== Mus musculus Platelet factor 4 (Pf4) ==

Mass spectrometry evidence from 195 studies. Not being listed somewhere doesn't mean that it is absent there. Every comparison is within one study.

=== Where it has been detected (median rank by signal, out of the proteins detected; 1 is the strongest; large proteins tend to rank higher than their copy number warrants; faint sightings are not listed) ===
bone marrow inflammatory monocytes	rank 96 of 6700 (1 study)
splenic red pulp macrophages	rank 200 of 6400 (1 study)
lineage-negative bone marrow cells	rank 170 of 4000 (1 study)
peritoneal macrophages	rank 280 of 6800 (1 study)
forearm bone	rank 310 of 6400 (1 study)
bone marrow	rank 230 of 2600 (4 studies, 120 to 1000)
blood serum	rank 99 of 350 (7 studies, 34 to 180)
femur	rank 340 of 3700 (2 studies)
aorta	rank 440 of 4400 (3 studies, 400 to 990)
blood plasma	rank 150 of 470 (16 studies, middle half 100 to 200)
calvaria	rank 460 of 4600 (1 study)
pelvis	rank 550 of 6100 (1 study)
J774A.1 cells	rank 780 of 5900 (1 study)
spleen	rank 790 of 5700 (12 studies, middle half 360 to 1600)
blood plasma (Mus musculus with Candida albicans)	rank 200 of 300 (1 study)
blood basophils	rank 750 of 3700 (1 study)
peritoneal exudate cells	rank 890 of 4700 (1 study)
right atrium	rank 960 of 5500 (2 studies, 860 to 1100)
liver-recruited macrophages	rank 970 of 4600 (1 study)
peripheral nerve	rank 840 of 2900 (1 study)
cochlea	rank 560 of 1300 (1 study)
ascites	rank 640 of 1500 (2 studies, 610 to 680)
thoracic aorta	rank 1600 of 7900 (1 study)
lung	rank 1300 of 5000 (15 studies, middle half 740 to 1900)
bone marrow stromal cells	rank 520 of 800 (1 study)
cultured microglia	rank 1600 of 7000 (1 study)
fetal liver HSPCs	rank 1200 of 3800 (1 study)
preosteoclasts	rank 1500 of 5600 (1 study)
blood myeloid cells	rank 1700 of 6000 (1 study)
heart left ventricle	rank 1400 of 4200 (1 study)
heart	rank 1400 of 3600 (24 studies, middle half 1000 to 2000)
bone marrow-derived macrophages	rank 1800 of 5600 (4 studies, 1400 to 3800)
bone marrow neutrophils	rank 1400 of 3400 (1 study)
right ventricle	rank 1700 of 4900 (3 studies, 950 to 3400)
glomerulus	rank 2200 of 7400 (2 studies, 2000 to 2400)
BV-2 cells	rank 2300 of 8100 (1 study)
brain endothelial cells	rank 1700 of 4300 (3 studies, 1400 to 4800)
BMA3.1A7 cells	rank 1900 of 5500 (1 study)
superior mesenteric artery	rank 1300 of 2400 (1 study)
left atrium	rank 2000 of 5300 (2 studies, 1200 to 2800)
sciatic nerve	rank 2300 of 6400 (5 studies, 780 to 3300)
CD4+ T cells	rank 2400 of 7100 (4 studies, 210 to 4300)
adipose tissue	rank 2400 of 6500 (1 study)
lung tumor	rank 2300 of 5500 (1 study)
left ventricle	rank 2200 of 5100 (2 studies, 990 to 3400)
visceral adipose tissue	rank 3000 of 8700 (1 study)
subcutaneous adipose tissue	rank 3100 of 8700 (1 study)
liver	rank 2600 of 5800 (31 studies, middle half 2000 to 3400)
lung neutrophils	rank 2100 of 3800 (1 study)
brown adipose tissue	rank 2700 of 6000 (4 studies, 2300 to 3400)
circle of Willis	rank 2300 of 4000 (1 study)
epididymal white adipose tissue	rank 2700 of 4800 (5 studies, 790 to 2800)
pancreas	rank 3500 of 7400 (2 studies, 3400 to 3700)
immortalized bone marrow-derived macrophages	rank 2700 of 4400 (3 studies, 2100 to 2800)
cardiomyocytes	rank 3100 of 5500 (1 study)
subcutaneous white adipose tissue	rank 3400 of 6900 (2 studies, 3300 to 3600)
lymph node T cells	rank 3500 of 7000 (1 study)
quadriceps muscle	rank 2700 of 4000 (1 study)
peritoneal mast cells	rank 3000 of 4700 (1 study)
skeletal muscle	rank 3700 of 7500 (2 studies, 2900 to 4600)
thymus	rank 3800 of 7900 (2 studies, 2900 to 4800)
kidney	rank 3800 of 7000 (6 studies, 2600 to 4500)
neuroblastoma tumor	rank 4300 of 8200 (2 studies, 4000 to 4600)
brain	rank 4200 of 7400 (2 studies, 2100 to 6300)
diaphragm	rank 3900 of 6100 (1 study)
somites	rank 4400 of 7500 (1 study)
glomeruli	rank 5100 of 9700 (1 study)
anterior presomitic mesoderm	rank 4800 of 7500 (1 study)
posterior presomitic mesoderm	rank 4800 of 7400 (1 study)
dorsal root ganglion	rank 5100 of 7900 (3 studies, 3500 to 5600)
embryonic fibroblasts	rank 5600 of 8800 (1 study)
colon	rank 5600 of 8800 (1 study)

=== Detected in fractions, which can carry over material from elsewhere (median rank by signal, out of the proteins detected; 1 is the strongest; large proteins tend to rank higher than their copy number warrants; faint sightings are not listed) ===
blood serum, LDL	rank 9 of 400 (1 study)
lung, nuclear extract	rank 43 of 7400 (1 study)
blood serum, VLDL	rank 16 of 960 (1 study)
blood serum, depleted of abundant proteins	rank 28 of 760 (4 studies, 1 to 73)
blood serum, HDL	rank 32 of 610 (1 study)
blood serum, chylomicrons	rank 31 of 320 (1 study)
blood plasma, VLDL	rank 25 of 170 (1 study)
brain endothelial cells, culture medium	rank 120 of 2000 (1 study)
blood plasma, extracellular vesicles	rank 150 of 1700 (2 studies, 15 to 290)
heart, mitochondria	rank 440 of 2000 (1 study)
bone marrow-derived macrophages, phagosomes	rank 540 of 2100 (1 study)
kidney, nuclear extract	rank 1000 of 7200 (1 study)
liver, nuclear extract	rank 1000 of 6500 (1 study)

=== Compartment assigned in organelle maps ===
nucleus (UniProt gives secreted)	liver

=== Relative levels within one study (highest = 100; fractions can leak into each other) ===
lung 100, spleen 15
cultured microglia 100, BV-2 cells 49
liver 100, kidney 96, brain 43
sciatic nerve 100, dorsal root ganglion 49, paw skin 40, dorsal spinal cord 24
fractions of neural stem cells: nucleus 100, whole 55, cytosol 40

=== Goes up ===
12 days after Trypanosoma brucei brucei infection vs before infection, in control Black mice — blood plasma of C57BL/6 (Black) mice — 2.9x (n=3)
Compound 27 Elovl1 inhibitor (7 days) vs vehicle — membrane fraction of bone marrow cells from INR leukemic mice co-cultured with bone marrow endothelial cells — 6.8x (n=3)
C26 tumour-bearing cachexia vs PBS control, both vehicle-treated — liver of adult male CD2F1 mice — 1.6x (n=4)
HCC recurrence vs no recurrence — distant normal liver tissue of mice with hepatocellular carcinoma — 2.4x (n=7)
Pkp2 conditional knockout vs control — right ventricle of mice — 1.4x (n=5)
4 weeks vs 1 week of age — spleen of C57BL/6J mice — 1.6x (n=10)
proximal tubule megalin deletion vs Cre-negative control, before cardiac arrest and CPR — 24 h urine collections from adult LRP2(fl/fl);apoE-Cre mice — 14x (n=2)

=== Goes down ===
Candida albicans infection vs naive, in wild-type mice — blood plasma of C57BL/6J wild-type mice — 13x (n=6)
yeast infection (72 h) vs naive, in wild-type mice — blood plasma of 8-week-old C57BL/6J wild-type mice — 13x (n=6)
rapamycin vs control — blood plasma of UM-HET3 mice — 1.8x (n=26)
5 days after Trypanosoma brucei brucei infection vs before infection, in control Black mice — blood plasma of C57BL/6 (Black) mice — 6.1x (n=4)
5 days after Trypanosoma brucei brucei infection vs before infection, in haptoglobin-knockout mice — blood plasma of haptoglobin-knockout mice — 6x (n=4)
GATA-2 -77 enhancer mutant vs wild type — FACS-sorted blood progenitor cells from mice — 3.8x (n=3)
malaria-associated ARDS at 7 days post-infection vs uninfected control — serum of adult male DBA/2 mice — 9.4x (n=4)
medium from Atg7 knockout adipocytes vs medium from wild type adipocytes, both on high-fat diet — medium conditioned for 24 h by gonadal white adipose tissue adipocytes from high-fat-diet-fed mice — 22x (n=4)
Ssbp1 knockout vs control — ultrapure mitochondria isolated from hearts of 17-week-old mice — 1.6x (n=5)
Twnk knockout vs control — Percoll-purified mitochondria from hearts of mice — quantified only in Twnk control (n=3)
LPS (24 h) vs untreated, in MARCKS knockout cells — immortalized mouse macrophages with CRISPR MARCKS knockout — 1.6x (n=3)
Slc6a6 (TauT) knockout vs wild type — Lin-negative leukemia stem cells sorted from spleens of leukemic mice — 2.7x (n=5)
4 weeks vs 1 week of age — liver of C57BL/6J mice — 3.1x (n=10)
anti-GPIbalpha platelet depletion vs isotype antibody control, both with tunicamycin — liver of tunicamycin-treated C57BL/6 mice — 2.3x (n=6)
bleomycin (21 days) vs PBS, in wild type — lung of adult C57BL/6J mice — 1.4x (n=3)
24 h 2D culture of primary hepatocytes vs whole liver — primary hepatocytes isolated from liver of adult male C57BL/6NTac mice and 2D-cultured vs liver of adult male C57BL/6NTac mice — quantified only in Liver (n=8)

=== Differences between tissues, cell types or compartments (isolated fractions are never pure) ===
kidney vs brain — Mus musculus — 2.2x higher (n=2)
kidney vs liver, ZT7 — Mus musculus nuclear extract — 3.2x lower (n=3)
liver vs brain — Mus musculus — 2.3x higher (n=2)
lung vs kidney — Mus musculus — quantified only in lung (n=3)
lung vs liver, ZT7 — Mus musculus nuclear extract — 19x higher (n=3)
lung vs liver, ZT10 — Mus musculus nuclear extract — 36x higher (n=3)
nucleus vs whole cell input — mouse neural stem cells — 1.8x higher (n=4)
nucleus vs cytosol — mouse neural stem cells — 2.5x higher (n=4)
pDC vs cDC1 — Mus musculus — 2.2x lower (n=4)
thymus vs spleen — Mus musculus — quantified only in spleen (n=3)